== EMC9 ER membrane protein complex subunit 9 in Homo sapiens [Q9Y3B6] ==

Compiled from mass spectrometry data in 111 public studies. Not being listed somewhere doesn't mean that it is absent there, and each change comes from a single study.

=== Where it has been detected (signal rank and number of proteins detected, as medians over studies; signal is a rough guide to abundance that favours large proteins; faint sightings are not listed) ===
- Flp-In T-REx 293 cells — #2400 of 8300 (1 study)
- IMR-90 cells — #2300 of 7500 (1 study)
- MO3.13 cells — #1100 of 1600 (1 study)
- HMC3 cells — #2900 of 8100 (2 studies, 1900 to 4000)
- Flp-In 293 cells — #2900 of 7700 (1 study)
- PEO1 cells — #2800 of 6300 (1 study)
- iPSC-derived macrophages — #3800 of 9100 (1 study)
- HFF-1 cells — #2600 of 4000 (1 study)
- A549 cells — #3800 of 7500 (5 studies, 1800 to 4900)
- MM.1S cells — #3400 of 6100 (4 studies, 2700 to 4200)
- HAP1 cells — #4000 of 8100 (4 studies, 3200 to 5600)
- SW480 cells — #3700 of 7200 (2 studies, 3500 to 4000)
- iPSC-derived astrocytes — #3700 of 6800 (2 studies, 2800 to 4500)
- BT-549 cells — #3900 of 7500 (1 study)
- HEK293 Flp-In cells — #4200 of 8400 (1 study)
- kidney — #3700 of 6400 (1 study)
- prostate cancer cells — #4600 of 9600 (1 study)
- PC-3 cells — #3900 of 6900 (3 studies, 3800 to 4000)
- U2OS cells — #4400 of 8700 (1 study)
- CD8+ CAR-T cells — #3800 of 6400 (1 study)
- induced pluripotent stem cells — #4400 of 8700 (2 studies)
- Panc-1 cells — #4200 of 7800 (3 studies, 3500 to 5000)
- dermal fibroblasts — #4000 of 7100 (2 studies, 3500 to 4600)
- HEK293 cells — #4300 of 7600 (12 studies, middle half 3600 to 4900)
- LNCaP cells — #4300 of 7700 (2 studies)
- MelJuSo cells — #4000 of 6700 (1 study)
- cholangiocytes — #4300 of 7500 (1 study)
- SUM159PT cells — #4000 of 6400 (1 study)
- MCF7 cells — #4000 of 6400 (3 studies, 3000 to 4200)
- MDA-MB-231 cells — #4400 of 7800 (4 studies, 2300 to 5100)
- HEK293T cells — #4400 of 7800 (9 studies, middle half 3800 to 4900)
- EA.hy926 cells — #4500 of 7900 (2 studies, 4400 to 4600)
- OPM-2 cells — #4600 of 8100 (1 study)
- NCI-H2030 cells — #4100 of 6200 (1 study)
- lung adenocarcinoma cells — #4300 of 7100 (2 studies, 3400 to 5300)
- LP-1 cells — #4700 of 8100 (1 study)
- mesenchymal stem cells — #4400 of 6800 (1 study)
- CD4+ T cells — #4700 of 7700 (2 studies, 4400 to 5000)
- SK-MEL-28 cells — #5700 of 11000 (1 study)
- GAMG cells — #4500 of 6600 (1 study)
- 1321N1 cells — #5800 of 11000 (1 study)
- brain endothelial cells — #5300 of 8500 (1 study)
- HepG2 cells — #5000 of 7700 (3 studies, 2200 to 5500)
- PSN1 cells — #5500 of 8900 (1 study)
- 1BR3-hTERT cells — #5100 of 7400 (1 study)
- NCI-H660 cells — #5700 of 9500 (1 study)
- HCT116 cells — #6000 of 9700 (2 studies)
- head and neck squamous cell carcinoma tumor — #5900 of 9200 (1 study)
- endothelial colony forming cells — #5800 of 8300 (1 study)
- cardiac endothelial cells — #5800 of 8400 (1 study)
- kidney endothelial cells — #5900 of 8500 (1 study)
- aortic endothelial cells — #6000 of 8600 (1 study)
- iPSC-derived cardiomyocytes — #7700 of 11000 (1 study)

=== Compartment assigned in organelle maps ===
- endoplasmic reticulum — HEK293 cells

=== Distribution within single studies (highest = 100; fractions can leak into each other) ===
- prostate cancer cell lines 100, central nervous system cancer cell lines 84, autonomic ganglia cancer cell lines 70, thyroid cancer cells 67, down to large intestine cancer cell lines 30
- MDA-MB-157 cells 100, HCC1419 cells 71, HCC1143 cells 69, MCF7 cells 69, down to T47D cells 52
- BT-549 cells 100, MDA-MB-453 cells 75, HCC1937 cells 74, SUM185PE cells 60, down to HCC1599 cells 29
- A3 cells 100, HPB-ALL cells 82, Jurkat cells 82, MOLT-17 cells 73, down to MN-60 cells 26
- SNU-387 cells 100, HLE cells 79, HLF cells 58, PLC/PRF/5 cells 51, down to HuH-1 cells 17
- SNU-387 cells 100, HLE cells 80, HLF cells 58, PLC/PRF/5 cells 52, down to HuH-1 cells 17
- fractions of HEK293T cells: REEP5-positive ER membrane vesicles 100, microsomes 14, whole 8
- fractions of MDA-MB-231 cells: motile vesicles 100, blebbisomes 60, large extracellular vesicles 55, small extracellular vesicles 7

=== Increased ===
- osteogenic induction for 14 days vs growth medium (day 0), mock control cells, in human ASC/TERT1 adipose-derived mesenchymal stem cells carrying an empty vector: 2.2-fold (n=3)
- osteogenic induction for 14 days vs growth medium (day 0), control shRNA cells, in human ASC/TERT1 adipose-derived mesenchymal stem cells carrying a control shRNA vector: 1.9-fold (n=3)
- ATP5F1B knockout vs wild type, in human HEK293 cells: 1.9-fold (n=3)
- chronic heat stress 39 °C for 4 days vs 37 °C, Hsp90β knockout, in human HEK293T cells: 2.6-fold (n=3)
- HCMV infection (72 h) vs mock, in wild-type cells, in human HFF-1 foreskin fibroblasts: 2.5-fold (n=4)
- LNCaP prostate cancer cells vs benign RWPE-1 cells, both in MEM, in human LNCaP prostate cancer cells vs human RWPE-1 benign prostate epithelial cells: 2.5-fold (n=3)
- long-term estrogen-deprived (LTED) cells in their own estrogen-free medium vs parental cells in normal medium, in human MCF7 breast cancer cells: 1.6-fold (n=3)
- vvDD-IL2 vaccinia virus infection vs mock, in human PANC-1 pancreatic carcinoma cells: 1.4-fold (n=4)
- JWJ-01-306 (3 days) vs DMSO, in human pancreatic ductal adenocarcinoma cells: 1.7-fold (n=3)
- sotorasib plus JWJ-01-306 vs sotorasib alone (3 days), in human pancreatic ductal adenocarcinoma cells: 1.9-fold (n=3)
- sotorasib (5 days) vs DMSO, in human pancreatic ductal adenocarcinoma cells: 2.1-fold (n=3)
- JWJ-01-306 (5 days) vs DMSO, in human pancreatic ductal adenocarcinoma cells: 3-fold (n=3)
- sotorasib plus JWJ-01-306 vs sotorasib alone (5 days), in human pancreatic ductal adenocarcinoma cells: 1.6-fold (n=3)
- PC3 prostate cancer cells vs benign RWPE-1 cells, both in MEM, in human PC3 prostate cancer cells vs human RWPE-1 benign prostate epithelial cells: 3.3-fold (n=3)
- 10 µM TBBPA vs DMSO (8 days), in in vitro differentiated human SGBS adipocytes: 1.5-fold (n=4)

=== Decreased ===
- gemcitabine (20 nM, 24 h) vs untreated, in human A375 melanoma cells: 2.2-fold (n=3)
- DZNep vs vehicle, mock-infected, in human A549-ACE2 cells: quantified only in mock vehicle (n=4)
- covalent PIN1 inhibitor CL41 vs DMSO, in cultured human cells: 1.4-fold (n=2)
- gefitinib-resistant HCC827/GR vs parental HCC827, in human HCC827 lung adenocarcinoma cells: 2.4-fold (n=3)
- MFN2 knockout vs wild type, in human HEK293 cells: 1.7-fold (n=5)
- DMAC1 knockout vs wild type, in human HEK293T cells: 1.9-fold (n=3)
- FOXRED1 knockout vs wild type, in human HEK293T cells: 3-fold (n=3)
- induced hepatocytes vs iPSCs, both control, in induced hepatocytes differentiated from human iPSCs in culture vs human induced pluripotent stem cells: quantified only in iPSC control (n=5)
- day 4 vs day 0 of neuronal differentiation, in H9 human embryonic stem cells differentiating into induced neurons by NGN2 induction: 1.8-fold (n=2)
- day 6 vs day 0 of neuronal differentiation, in H9 human embryonic stem cells differentiating into induced neurons by NGN2 induction: 2.1-fold (n=2)
- day 8 vs day 0 of neuronal differentiation, in H9 human embryonic stem cells differentiating into induced neurons by NGN2 induction: 1.6-fold (n=2)
- day 10 vs day 0 of neuronal differentiation, in H9 human embryonic stem cells differentiating into induced neurons by NGN2 induction: 1.5-fold (n=2)
- day 12 vs day 0 of neuronal differentiation, in H9 human embryonic stem cells differentiating into induced neurons by NGN2 induction: 1.8-fold (n=2)
- PLXNB2 siRNA knockdown vs control siRNA, both as clusters, in human MDA-MB-231 breast cancer cells: 1.6-fold (n=3)
- IFN-γ (48 h) vs no IFN-γ, both with negative control siRNA, in human NCI-H1944 lung adenocarcinoma cells: 1.3-fold (n=3)
- β-boswellic acid (50 µM, 48 h) vs untreated, in human PC-3 prostate cancer cells: 3.7-fold (n=3)
- temozolomide for 3 days vs untreated, in human U251 glioblastoma cells under continuous temozolomide treatment: 1.6-fold (n=5)
- temozolomide for 6 days vs untreated, in human U251 glioblastoma cells under continuous temozolomide treatment: 2.2-fold (n=5)

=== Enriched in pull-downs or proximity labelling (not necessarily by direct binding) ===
- TXNDC15-GFP pull-down vs control IP, in GFP pull-downs from human cultured epithelial cells: 20-fold (n=2)
- NS2A BioID vs negative control, in BioID proximity-labelled proteins from human T-REx HEK293 cells: quantified only in NS2A (n=3)
- NS2B BioID vs negative control, in BioID proximity-labelled proteins from human T-REx HEK293 cells: quantified only in NS2B (n=4)
- NS4A BioID vs negative control, in BioID proximity-labelled proteins from human T-REx HEK293 cells: quantified only in NS4A (n=4)

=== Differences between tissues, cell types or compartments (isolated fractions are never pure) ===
- HLE cells vs PH5CH hepatocytes, in Homo sapiens: 2.2-fold higher (n=3)
- MoVes vs small EVs, in extracellular vesicles from human MDA-MB-231 breast cancer cells: 11-fold higher (n=3)